**Mitochondrial-processing peptidase subunit beta (APZ42_026803), Daphnia magna**

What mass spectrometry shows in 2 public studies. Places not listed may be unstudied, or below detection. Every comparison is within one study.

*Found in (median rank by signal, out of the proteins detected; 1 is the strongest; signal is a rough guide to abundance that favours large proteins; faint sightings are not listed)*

whole body  no. 120 of 4400 (1 study)
whole organism  no. 110 of 2300 (1 study)
gut  no. 220 of 5000 (1 study)